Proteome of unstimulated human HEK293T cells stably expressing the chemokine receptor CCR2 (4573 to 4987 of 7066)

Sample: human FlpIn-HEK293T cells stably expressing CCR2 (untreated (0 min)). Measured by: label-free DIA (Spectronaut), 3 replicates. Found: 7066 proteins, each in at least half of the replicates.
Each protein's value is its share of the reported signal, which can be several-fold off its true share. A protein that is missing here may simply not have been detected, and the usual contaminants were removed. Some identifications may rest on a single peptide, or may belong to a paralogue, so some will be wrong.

| gene | abundance (ppm) | found in |
| --- | --- | --- |
| NEK7 | 8.7 | 3/3 |
| NDUFA6 | 8.7 | 3/3 |
| CERS6 | 8.7 | 3/3 |
| PRKD3 | 8.7 | 3/3 |
| EBF3 | 8.7 | 3/3 |
| GCC2 | 8.7 | 3/3 |
| CSRP1 | 8.7 | 3/3 |
| PRKD2 | 8.6 | 3/3 |
| CSNK1E | 8.6 | 3/3 |
| OSBPL10 | 8.6 | 3/3 |
| SETDB1 | 8.6 | 3/3 |
| KIAA1191 | 8.6 | 3/3 |
| TWNK | 8.6 | 3/3 |
| ESS2 | 8.6 | 3/3 |
| DHRS4 | 8.6 | 3/3 |
| DHRS11 | 8.6 | 3/3 |
| CBX2 | 8.6 | 3/3 |
| PPP2R2D | 8.6 | 3/3 |
| LMCD1 | 8.6 | 3/3 |
| STK10 | 8.6 | 3/3 |
| PEX5 | 8.6 | 3/3 |
| WDR6 | 8.5 | 3/3 |
| NAA35 | 8.5 | 3/3 |
| BIRC5 | 8.5 | 3/3 |
| CENPK | 8.5 | 3/3 |
| M6PR | 8.5 | 3/3 |
| PTPN12 | 8.5 | 3/3 |
| RAB3IP | 8.5 | 3/3 |
| PAAF1 | 8.5 | 3/3 |
| DGCR8 | 8.5 | 3/3 |
| NOPCHAP1 | 8.5 | 3/3 |
| DDHD2 | 8.5 | 3/3 |
| BRIP1 | 8.5 | 3/3 |
| ATF7 | 8.5 | 3/3 |
| PISD | 8.5 | 3/3 |
| LIMS1 | 8.5 | 3/3 |
| TAPBP | 8.5 | 3/3 |
| SLMAP | 8.5 | 3/3 |
| POLR2K | 8.5 | 3/3 |
| SPECC1 | 8.4 | 3/3 |
| AKT1 | 8.4 | 3/3 |
| ANKRD46 | 8.4 | 3/3 |
| KBTBD6 | 8.4 | 3/3 |
| GATB | 8.4 | 3/3 |
| COX19 | 8.4 | 3/3 |
| KLHL12 | 8.4 | 3/3 |
| RAMAC | 8.4 | 3/3 |
| ARHGAP5 | 8.4 | 3/3 |
| SHCBP1 | 8.4 | 3/3 |
| CCDC85C | 8.4 | 3/3 |
| TUBB4A | 8.4 | 3/3 |
| VPS16 | 8.4 | 3/3 |
| ARHGAP35 | 8.4 | 3/3 |
| UNC13B | 8.4 | 3/3 |
| CCNY | 8.4 | 3/3 |
| C2orf69 | 8.4 | 3/3 |
| DECR1 | 8.3 | 3/3 |
| ATAD5 | 8.3 | 3/3 |
| SMG5 | 8.3 | 3/3 |
| DNAAF10 | 8.3 | 3/3 |
| MT-ND3 | 8.3 | 3/3 |
| PSMC3IP | 8.3 | 3/3 |
| TCF25 | 8.3 | 3/3 |
| ITGAV | 8.3 | 3/3 |
| RAD51 | 8.3 | 3/3 |
| PCGF6 | 8.3 | 3/3 |
| ZGPAT | 8.3 | 3/3 |
| ELOVL1 | 8.3 | 3/3 |
| TTL | 8.3 | 3/3 |
| SEC24D | 8.3 | 3/3 |
| KIFAP3 | 8.3 | 3/3 |
| TRIM41 | 8.3 | 3/3 |
| MOCS3 | 8.3 | 3/3 |
| SPINDOC | 8.3 | 3/3 |
| AGO2 | 8.3 | 3/3 |
| B3GLCT | 8.3 | 3/3 |
| ELL | 8.3 | 3/3 |
| CASC3 | 8.3 | 3/3 |
| CTU1 | 8.3 | 3/3 |
| RAPGEF1 | 8.3 | 3/3 |
| ZNF787 | 8.3 | 3/3 |
| TASOR | 8.3 | 3/3 |
| WASHC5 | 8.3 | 3/3 |
| CDC42EP3 | 8.3 | 3/3 |
| RPAP2 | 8.3 | 3/3 |
| ZNF143 | 8.2 | 3/3 |
| CDK5RAP1 | 8.2 | 3/3 |
| PLPP6 | 8.2 | 3/3 |
| BICD1 | 8.2 | 3/3 |
| PEX3 | 8.2 | 3/3 |
| DCUN1D1 | 8.2 | 3/3 |
| RPP21 | 8.2 | 3/3 |
| TCHP | 8.2 | 3/3 |
| SMARCA2 | 8.2 | 3/3 |
| AKAP13 | 8.2 | 3/3 |
| UCKL1 | 8.2 | 3/3 |
| WHR1 | 8.2 | 3/3 |
| SACS | 8.2 | 3/3 |
| CCDC59 | 8.2 | 3/3 |
| MALSU1 | 8.2 | 3/3 |
| CDC42BPA | 8.2 | 3/3 |
| NDUFV3 | 8.2 | 3/3 |
| VAV2 | 8.2 | 3/3 |
| EHMT1 | 8.2 | 3/3 |
| ASF1A | 8.2 | 3/3 |
| GTPBP8 | 8.2 | 3/3 |
| ORMDL1 | 8.2 | 3/3 |
| TMED8 | 8.2 | 3/3 |
| VMP1 | 8.2 | 3/3 |
| SAPCD2 | 8.1 | 3/3 |
| SH3BP1 | 8.1 | 3/3 |
| MARK1 | 8.1 | 3/3 |
| ABHD14B | 8.1 | 3/3 |
| ACBD5 | 8.1 | 3/3 |
| NDUFB7 | 8.1 | 3/3 |
| GPAA1 | 8.1 | 3/3 |
| MCU | 8.1 | 3/3 |
| MALT1 | 8.1 | 3/3 |
| LENG8 | 8.1 | 3/3 |
| ZFPL1 | 8.1 | 3/3 |
| ACADL | 8.1 | 3/3 |
| PATZ1 | 8.1 | 3/3 |
| ERCC3 | 8.1 | 3/3 |
| VPS13D | 8.1 | 3/3 |
| HTT | 8.1 | 3/3 |
| NDUFAF1 | 8.1 | 3/3 |
| DMAP1 | 8 | 3/3 |
| ZCCHC10 | 8 | 3/3 |
| COQ3 | 8 | 3/3 |
| MDP1 | 8 | 3/3 |
| PRR3 | 8 | 3/3 |
| DCTD | 8 | 3/3 |
| RAB39A | 8 | 3/3 |
| IQSEC1 | 8 | 3/3 |
| TUBGCP4 | 8 | 3/3 |
| RINT1 | 8 | 3/3 |
| LSM2 | 8 | 3/3 |
| SIRT5 | 8 | 3/3 |
| LPCAT2 | 8 | 3/3 |
| MTFP1 | 8 | 3/3 |
| DSN1 | 8 | 3/3 |
| FOXRED1 | 8 | 3/3 |
| GRK6 | 8 | 3/3 |
| FASTKD3 | 8 | 3/3 |
| NFKB2 | 8 | 3/3 |
| SNTB1 | 8 | 3/3 |
| C2orf49 | 8 | 3/3 |
| PTPN13 | 8 | 3/3 |
| INTS6 | 8 | 3/3 |
| CADM4 | 8 | 3/3 |
| SUN1 | 8 | 3/3 |
| ABHD5 | 7.9 | 3/3 |
| STK38L | 7.9 | 3/3 |
| TAF5L | 7.9 | 3/3 |
| MTO1 | 7.9 | 3/3 |
| STARD7 | 7.9 | 3/3 |
| FLCN | 7.9 | 3/3 |
| TUT4 | 7.9 | 3/3 |
| TUT1 | 7.9 | 3/3 |
| CCDC25 | 7.9 | 3/3 |
| LIN9 | 7.9 | 3/3 |
| MAGOH | 7.9 | 3/3 |
| GABARAP | 7.9 | 3/3 |
| SMAD3 | 7.9 | 3/3 |
| GPCPD1 | 7.9 | 3/3 |
| INTS9 | 7.9 | 3/3 |
| NME7 | 7.9 | 3/3 |
| HIP1 | 7.9 | 3/3 |
| FRA10AC1 | 7.9 | 3/3 |
| PAXIP1 | 7.9 | 3/3 |
| FOXK2 | 7.8 | 3/3 |
| IQCB1 | 7.8 | 3/3 |
| INTS5 | 7.8 | 3/3 |
| DACH1 | 7.8 | 3/3 |
| GTF2H2/GTF2H2C | 7.8 | 3/3 |
| CUL7 | 7.8 | 3/3 |
| PRPF39 | 7.8 | 3/3 |
| ARSB | 7.8 | 3/3 |
| VPS11 | 7.8 | 3/3 |
| EXOC6B | 7.8 | 3/3 |
| GNG5 | 7.8 | 3/3 |
| DTNBP1 | 7.8 | 2/3 |
| MRPL51 | 7.8 | 3/3 |
| TMBIM6 | 7.8 | 3/3 |
| CEP170B | 7.8 | 3/3 |
| PRSS23 | 7.8 | 3/3 |
| CTCF | 7.8 | 3/3 |
| MTMR3 | 7.8 | 3/3 |
| RFT1 | 7.8 | 3/3 |
| RPTOR | 7.8 | 3/3 |
| BMI1 | 7.8 | 3/3 |
| PTGR2 | 7.8 | 3/3 |
| LRP6 | 7.7 | 2/3 |
| PEX1 | 7.7 | 3/3 |
| TRIP11 | 7.7 | 3/3 |
| IRF3 | 7.7 | 3/3 |
| TLE5 | 7.7 | 3/3 |
| G6PC3 | 7.7 | 3/3 |
| AMOT | 7.7 | 3/3 |
| DDX11 | 7.7 | 3/3 |
| ZNF512B | 7.7 | 3/3 |
| CENPH | 7.7 | 3/3 |
| RABGAP1L | 7.7 | 3/3 |
| HDDC3 | 7.7 | 3/3 |
| POLR3G | 7.7 | 3/3 |
| BLTP3A | 7.7 | 3/3 |
| TADA2B | 7.7 | 3/3 |
| TJAP1 | 7.7 | 3/3 |
| NSD3 | 7.7 | 3/3 |
| UBTD2 | 7.7 | 3/3 |
| ALG10/ALG10B | 7.7 | 3/3 |
| TM9SF1 | 7.6 | 3/3 |
| SMPDL3B | 7.6 | 3/3 |
| TIMM29 | 7.6 | 3/3 |
| TRAPPC11 | 7.6 | 3/3 |
| HOXC4 | 7.6 | 3/3 |
| RAB32 | 7.6 | 3/3 |
| ENPP1 | 7.6 | 3/3 |
| MT-ND1 | 7.6 | 3/3 |
| KDM5C | 7.6 | 3/3 |
| MED16 | 7.6 | 3/3 |
| ZSCAN18 | 7.6 | 3/3 |
| BOD1L1 | 7.6 | 3/3 |
| CEP131 | 7.6 | 3/3 |
| GCAT | 7.6 | 3/3 |
| GTF2H4 | 7.6 | 3/3 |
| NRBF2 | 7.6 | 3/3 |
| SLC35B2 | 7.6 | 3/3 |
| MAP3K2 | 7.6 | 3/3 |
| SPATS2 | 7.6 | 3/3 |
| KDM1B | 7.6 | 3/3 |
| BPTF | 7.6 | 3/3 |
| TMEM209 | 7.6 | 3/3 |
| HELZ | 7.6 | 3/3 |
| ITM2C | 7.6 | 3/3 |
| ADAT3 | 7.5 | 3/3 |
| SMYD2 | 7.5 | 3/3 |
| TAF6 | 7.5 | 3/3 |
| KCNIP3 | 7.5 | 3/3 |
| GFER | 7.5 | 3/3 |
| KSR1 | 7.5 | 3/3 |
| SNX18 | 7.5 | 3/3 |
| ATRX | 7.5 | 3/3 |
| ERLEC1 | 7.5 | 3/3 |
| ACTR8 | 7.5 | 3/3 |
| NKX2-4 | 7.5 | 3/3 |
| ZFP36L2 | 7.5 | 3/3 |
| WDTC1 | 7.5 | 3/3 |
| NFYA | 7.5 | 3/3 |
| ZNG1A | 7.5 | 3/3 |
| MRPL2 | 7.5 | 3/3 |
| FAM107B | 7.5 | 3/3 |
| ERGIC2 | 7.5 | 3/3 |
| GDAP1 | 7.5 | 3/3 |
| PLCL2 | 7.5 | 3/3 |
| FBXL18 | 7.5 | 3/3 |
| WASHC3 | 7.4 | 3/3 |
| ANKRD52 | 7.4 | 3/3 |
| PPM1E | 7.4 | 3/3 |
| GPC4 | 7.4 | 3/3 |
| FAM118B | 7.4 | 3/3 |
| JAM3 | 7.4 | 3/3 |
| NFKB1 | 7.4 | 3/3 |
| NKTR | 7.4 | 3/3 |
| QRSL1 | 7.4 | 3/3 |
| MFN2 | 7.4 | 3/3 |
| PTCD1 | 7.4 | 3/3 |
| SLC25A20 | 7.4 | 3/3 |
| ACOX3 | 7.4 | 3/3 |
| PIP5K1A | 7.4 | 3/3 |
| MRPS18A | 7.4 | 3/3 |
| CEP97 | 7.4 | 3/3 |
| ZNF148 | 7.4 | 3/3 |
| DENND10P1/DENND10 | 7.4 | 3/3 |
| IFT46 | 7.4 | 3/3 |
| CAMLG | 7.4 | 3/3 |
| TTI2 | 7.4 | 3/3 |
| GIGYF1 | 7.4 | 3/3 |
| RBM6 | 7.4 | 3/3 |
| HSD17B11 | 7.4 | 3/3 |
| GRAMD1A | 7.4 | 3/3 |
| SDHAF3 | 7.4 | 3/3 |
| LRCH1 | 7.4 | 3/3 |
| FSD1 | 7.4 | 3/3 |
| HEATR5B | 7.4 | 3/3 |
| TRMT13 | 7.4 | 3/3 |
| VPS37A | 7.4 | 3/3 |
| CADPS2 | 7.4 | 3/3 |
| SERINC1 | 7.4 | 3/3 |
| SRSF12 | 7.3 | 3/3 |
| WLS | 7.3 | 3/3 |
| FBXL20 | 7.3 | 3/3 |
| GM2A | 7.3 | 3/3 |
| ZCCHC9 | 7.3 | 3/3 |
| PGM2L1 | 7.3 | 3/3 |
| RPL26 | 7.3 | 3/3 |
| SLX4IP | 7.3 | 3/3 |
| NDUFA11 | 7.3 | 3/3 |
| TOR3A | 7.3 | 2/3 |
| PXN | 7.3 | 3/3 |
| CAMSAP2 | 7.3 | 3/3 |
| FBXO38 | 7.3 | 3/3 |
| BEND3 | 7.3 | 3/3 |
| UFSP2 | 7.3 | 3/3 |
| HOXA13 | 7.3 | 3/3 |
| ZFAND1 | 7.3 | 3/3 |
| NMNAT1 | 7.2 | 3/3 |
| TAP1 | 7.2 | 3/3 |
| RBM15B | 7.2 | 3/3 |
| RPL22L1 | 7.2 | 3/3 |
| ZNF888/ZNF28/ZNF468/… | 7.2 | 3/3 |
| ARHGEF6 | 7.2 | 3/3 |
| ARSA | 7.2 | 3/3 |
| UBR1 | 7.2 | 3/3 |
| ARL6IP6 | 7.2 | 3/3 |
| PODXL2 | 7.2 | 3/3 |
| RSRC1 | 7.2 | 3/3 |
| HIRA | 7.2 | 3/3 |
| NRP1 | 7.2 | 3/3 |
| ADGRL2 | 7.2 | 3/3 |
| TAF10 | 7.2 | 3/3 |
| GLIPR2 | 7.2 | 3/3 |
| TANGO6 | 7.2 | 3/3 |
| AKAP1 | 7.2 | 3/3 |
| ZCCHC12 | 7.1 | 3/3 |
| DOCK1 | 7.1 | 3/3 |
| KDM3A | 7.1 | 3/3 |
| ECT2 | 7.1 | 3/3 |
| LDAH | 7.1 | 3/3 |
| HOXC9 | 7.1 | 3/3 |
| ZNF24 | 7.1 | 3/3 |
| LPGAT1 | 7.1 | 3/3 |
| PCLAF | 7.1 | 3/3 |
| ANKRD28 | 7.1 | 3/3 |
| FKBP15 | 7.1 | 3/3 |
| PIK3C2A | 7.1 | 3/3 |
| SDSL | 7.1 | 3/3 |
| INPPL1 | 7.1 | 3/3 |
| ADA | 7.1 | 3/3 |
| NSD1 | 7.1 | 3/3 |
| SORT1 | 7.1 | 3/3 |
| CIP2A | 7.1 | 3/3 |
| CENPQ | 7.1 | 3/3 |
| ZSWIM8 | 7.1 | 3/3 |
| GMEB1 | 7.1 | 3/3 |
| TOPBP1 | 7.1 | 3/3 |
| ASMTL | 7 | 3/3 |
| BIRC2 | 7 | 3/3 |
| MTF2 | 7 | 3/3 |
| TBC1D24 | 7 | 3/3 |
| OSBPL3 | 7 | 3/3 |
| BRPF1 | 7 | 3/3 |
| RNF138 | 7 | 3/3 |
| SRRD | 7 | 3/3 |
| SLC27A4 | 7 | 3/3 |
| CWF19L2 | 7 | 3/3 |
| NRCAM | 7 | 3/3 |
| PHRF1 | 7 | 3/3 |
| MT-ND2 | 7 | 3/3 |
| DENND4C | 7 | 3/3 |
| GABPB1 | 7 | 3/3 |
| KIF20B | 7 | 3/3 |
| ODR4 | 7 | 3/3 |
| LYRM4 | 7 | 3/3 |
| XXYLT1 | 7 | 3/3 |
| UBAP1 | 7 | 3/3 |
| CENPF | 7 | 3/3 |
| FIRRM | 7 | 3/3 |
| VPS37B | 7 | 3/3 |
| SYNGR2 | 7 | 3/3 |
| MTFR1L | 7 | 3/3 |
| PHACTR4 | 6.9 | 3/3 |
| MAPKAPK2 | 6.9 | 3/3 |
| AMDHD2 | 6.9 | 3/3 |
| WASHC2A | 6.9 | 3/3 |
| TOR2A | 6.9 | 3/3 |
| ITGA6 | 6.9 | 3/3 |
| UBR2 | 6.9 | 3/3 |
| OTULINL | 6.9 | 3/3 |
| COBL | 6.9 | 3/3 |
| PFKFB2 | 6.9 | 3/3 |
| MT-CO1 | 6.9 | 3/3 |
| MRTFA | 6.9 | 3/3 |
| DTWD2 | 6.9 | 3/3 |
| AS3MT | 6.9 | 3/3 |
| EFR3A | 6.9 | 3/3 |
| COCH | 6.9 | 3/3 |
| POLR3K | 6.9 | 3/3 |
| AKAP8 | 6.9 | 3/3 |
| SLC12A9 | 6.9 | 3/3 |
| FBXO21 | 6.9 | 3/3 |
| MRPL54 | 6.8 | 3/3 |
| FTSJ1 | 6.8 | 3/3 |
| TRPT1 | 6.8 | 3/3 |
| UBA5 | 6.8 | 3/3 |
| DOP1B | 6.8 | 3/3 |
| CCNH | 6.8 | 3/3 |
| B3GALT6 | 6.8 | 3/3 |
| ING3 | 6.8 | 3/3 |
| TCF20 | 6.8 | 3/3 |
| WNK2 | 6.8 | 3/3 |
| WIZ | 6.8 | 3/3 |
| MAL2 | 6.8 | 3/3 |
| ZNF318 | 6.8 | 3/3 |
| C15orf39 | 6.8 | 3/3 |
| MTMR14 | 6.8 | 3/3 |
| HYCC1 | 6.8 | 3/3 |
| INTS10 | 6.8 | 3/3 |
| NEK3 | 6.8 | 3/3 |
| CARMIL2 | 6.8 | 3/3 |
| SBNO1 | 6.7 | 3/3 |
| ETFRF1 | 6.7 | 3/3 |
| GDPGP1 | 6.7 | 3/3 |
| PPP1R12C | 6.7 | 3/3 |
| TBCEL | 6.7 | 3/3 |